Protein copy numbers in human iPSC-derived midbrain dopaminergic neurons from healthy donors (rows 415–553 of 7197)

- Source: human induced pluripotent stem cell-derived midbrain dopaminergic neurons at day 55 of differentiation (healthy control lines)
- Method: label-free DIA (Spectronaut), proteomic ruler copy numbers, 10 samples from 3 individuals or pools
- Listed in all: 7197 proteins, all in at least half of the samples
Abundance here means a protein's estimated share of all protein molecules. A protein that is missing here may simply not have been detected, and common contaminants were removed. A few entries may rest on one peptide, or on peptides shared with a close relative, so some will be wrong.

FDPS (Farnesyl pyrophosphate synthase): 0.03%; DBI (Acyl-CoA-binding protein): 0.03%; RPL9 (Large ribosomal subunit protein uL6): 0.03%; PRKCSH (Glucosidase 2 subunit beta): 0.03%; OTUB1 (Ubiquitin thioesterase OTUB1): 0.03%; ATP1B1 (Sodium/potassium-transporting ATPase subunit beta-1): 0.03%; TKT (Transketolase): 0.03%; UBE2M (NEDD8-conjugating enzyme Ubc12): 0.029%; APMAP (Adipocyte plasma membrane-associated protein): 0.029%; LY6H (Lymphocyte antigen 6H): 0.029%; CBX3 (Chromobox protein homolog 3): 0.029%; XRCC6 (X-ray repair cross-complementing protein 6): 0.029%; CCT3 (T-complex protein 1 subunit gamma): 0.029%; PSMB7 (Proteasome subunit beta type-7): 0.029%; PPA1 (Inorganic pyrophosphatase): 0.029%; SLC25A4 (ADP/ATP translocase 1): 0.029%; PDHA1 (Pyruvate dehydrogenase E1 component subunit alpha, somatic form, mitochondrial): 0.029%; MAPK1 (Mitogen-activated protein kinase 1): 0.029%; CD47 (Leukocyte surface antigen CD47): 0.029%; CTSD (Cathepsin D): 0.029%; ENO3 (Beta-enolase): 0.029%; EIF4E (Eukaryotic translation initiation factor 4E): 0.029%.
CALU (Calumenin): 0.028%; FDFT1 (Squalene synthase): 0.028%; CAPZA2 (F-actin-capping protein subunit alpha-2): 0.028%; MYL9 (Myosin regulatory light polypeptide 9): 0.028%; SLC25A1 (Tricarboxylate transport protein, mitochondrial): 0.028%; PDIA4 (Protein disulfide-isomerase A4): 0.028%; ATPAF1 (ATP synthase mitochondrial F1 complex assembly factor 1): 0.028%; CCT7 (T-complex protein 1 subunit eta): 0.028%; RPL32 (Large ribosomal subunit protein eL32): 0.028%; PFDN2 (Prefoldin subunit 2): 0.028%; TPM3 (Tropomyosin alpha-3 chain): 0.028%; MATR3 (Matrin-3): 0.028%; FAM162A (Protein FAM162A): 0.028%; DAD1 (Dolichyl-diphosphooligosaccharide--protein glycosyltransferase subunit DAD1): 0.028%; TUFM (Elongation factor Tu, mitochondrial): 0.027%; OLA1 (Obg-like ATPase 1): 0.027%; HNRNPA0 (Heterogeneous nuclear ribonucleoprotein A0): 0.027%; ATOX1 (Copper transport protein ATOX1): 0.027%; PSMC6 (26S proteasome regulatory subunit 10B): 0.027%; TPT1 (Translationally-controlled tumor protein): 0.027%; SFPQ (Splicing factor, proline- and glutamine-rich): 0.027%; IGF2BP1 (Insulin-like growth factor 2 mRNA-binding protein 1): 0.027%.
UFM1 (Ubiquitin-fold modifier 1): 0.027%; SCARB2 (Lysosome membrane protein 2): 0.027%; SEPTIN7 (Septin-7): 0.027%; RHOB (Rho-related GTP-binding protein RhoB): 0.027%; RAB3D (Ras-related protein Rab-3D): 0.027%; CXADR (Coxsackievirus and adenovirus receptor): 0.027%; RPL18A (Large ribosomal subunit protein eL20): 0.027%; TPD52L2 (Tumor protein D54): 0.027%; MAPRE1 (Microtubule-associated protein RP/EB family member 1): 0.026%; ARPC1A (Actin-related protein 2/3 complex subunit 1A): 0.026%; ATP6V1G1 (V-type proton ATPase subunit G 1): 0.026%; ANXA1 (Annexin A1): 0.026%; RAD23B (UV excision repair protein RAD23 homolog B): 0.026%; MAGOHB (Protein mago nashi homolog 2): 0.026%; STMN1 (Stathmin): 0.026%; DNPH1 (5-hydroxymethyl-dUMP N-hydrolase): 0.026%; SFXN1 (Sideroflexin-1): 0.026%; PSMC2 (26S proteasome regulatory subunit 7): 0.026%; PHGDH (D-3-phosphoglycerate dehydrogenase): 0.026%; VDAC3 (Non-selective voltage-gated ion channel VDAC3): 0.026%; MANF (Mesencephalic astrocyte-derived neurotrophic factor): 0.025%; LRRC59 (Leucine-rich repeat-containing protein 59): 0.025%.
HDGFL3 (Hepatoma-derived growth factor-related protein 3): 0.025%; ATP1A3 (Sodium/potassium-transporting ATPase subunit alpha-3): 0.025%; RPL23A (Large ribosomal subunit protein uL23): 0.025%; SGTA (Small glutamine-rich tetratricopeptide repeat-containing protein alpha): 0.025%; SCRN1 (Secernin-1): 0.025%; HP1BP3 (Heterochromatin protein 1-binding protein 3): 0.025%; SNCG (Gamma-synuclein): 0.025%; AK2 (Adenylate kinase 2, mitochondrial): 0.025%; UBE2L3 (Ubiquitin-conjugating enzyme E2 L3): 0.025%; IMPA1 (Inositol monophosphatase 1): 0.025%; UQCR10 (Cytochrome b-c1 complex subunit 9): 0.025%; SUMO1 (Small ubiquitin-related modifier 1): 0.025%; TRIM4 (E3 ubiquitin-protein ligase TRIM4): 0.025%; PSMD8 (26S proteasome non-ATPase regulatory subunit 8): 0.025%; RCN1 (Reticulocalbin-1): 0.025%; P4HB (Protein disulfide-isomerase): 0.025%; PLD3 (5'-3' exonuclease PLD3): 0.024%; PRDX4 (Peroxiredoxin-4): 0.024%; PSMD10 (26S proteasome non-ATPase regulatory subunit 10): 0.024%; PSMB3 (Proteasome subunit beta type-3): 0.024%; SMS (Spermine synthase): 0.024%; COX7A2 (Cytochrome c oxidase subunit 7A2, mitochondrial): 0.024%.
CSNK2B (Casein kinase II subunit beta): 0.024%; DTD1 (D-aminoacyl-tRNA deacylase 1): 0.024%; TRIQK (Triple QxxK/R motif-containing protein): 0.024%; C19orf53 (Leydig cell tumor 10 kDa protein homolog): 0.024%; BDH2 (Dehydrogenase/reductase SDR family member 6): 0.024%; EWSR1 (RNA-binding protein EWS): 0.024%; ELOC (Elongin-C): 0.024%; AP2S1 (AP-2 complex subunit sigma): 0.024%; RPL31 (Large ribosomal subunit protein eL31): 0.024%; RTN4 (Reticulon-4): 0.024%; UQCRFS1 (Cytochrome b-c1 complex subunit Rieske, mitochondrial): 0.024%; MCTS1 (Malignant T-cell-amplified sequence 1): 0.024%; SNRPA1 (U2 small nuclear ribonucleoprotein A'): 0.024%; PABPN1 (Polyadenylate-binding protein 2): 0.023%; FUBP1 (Far upstream element-binding protein 1): 0.023%; HK1 (Hexokinase-1): 0.023%; RAB5C (Ras-related protein Rab-5C): 0.023%; HADHB (Trifunctional enzyme subunit beta, mitochondrial): 0.023%; AK3 (GTP:AMP phosphotransferase AK3, mitochondrial): 0.023%; HSD17B10 (3-hydroxyacyl-CoA dehydrogenase type-2): 0.023%; PDXP (Chronophin): 0.023%; CNPY2 (Protein canopy homolog 2): 0.023%.
ATP6V1E1 (V-type proton ATPase subunit E 1): 0.023%; DDX17 (Probable ATP-dependent RNA helicase DDX17): 0.023%; PAICS (Bifunctional phosphoribosylaminoimidazole carboxylase/phosphoribosylaminoimidazole succinocarboxamide synthetase): 0.023%; KHDRBS1 (KH domain-containing, RNA-binding, signal transduction-associated protein 1): 0.023%; PPP2R1A (Serine/threonine-protein phosphatase 2A 65 kDa regulatory subunit A alpha isoform): 0.023%; CBR1 (Carbonyl reductase [NADPH] 1): 0.023%; ISYNA1 (Inositol-3-phosphate synthase 1): 0.022%; MTCH2 (Mitochondrial carrier homolog 2): 0.022%; EFTUD2 (116 kDa U5 small nuclear ribonucleoprotein component): 0.022%; PHPT1 (14 kDa phosphohistidine phosphatase): 0.022%; SNX12 (Sorting nexin-12): 0.022%; DBN1 (Drebrin): 0.022%; RUVBL1 (RuvB-like 1): 0.022%; LMNB2 (Lamin-B2): 0.022%; DDOST (Dolichyl-diphosphooligosaccharide--protein glycosyltransferase 48 kDa subunit): 0.022%; LIN7C (Protein lin-7 homolog C): 0.022%; FKBP1A (Peptidyl-prolyl cis-trans isomerase FKBP1A): 0.022%; MAP1B (Microtubule-associated protein 1B): 0.022%; PSME1 (Proteasome activator complex subunit 1): 0.022%; RBM8A (RNA-binding protein 8A): 0.022%; AHSA1 (Activator of 90 kDa heat shock protein ATPase homolog 1): 0.022%; HMGCS1 (Hydroxymethylglutaryl-CoA synthase, cytoplasmic): 0.022%.
ARPP19 (cAMP-regulated phosphoprotein 19): 0.022%; PPIL1 (Peptidyl-prolyl cis-trans isomerase-like 1): 0.022%; SRSF6 (Serine/arginine-rich splicing factor 6): 0.022%; HSDL1 (Inactive hydroxysteroid dehydrogenase-like protein 1): 0.022%; SLC25A11 (Mitochondrial 2-oxoglutarate/malate carrier protein): 0.022%; ACTR2 (Actin-related protein 2): 0.022%; RTL8C (Retrotransposon Gag-like protein 8C): 0.022%.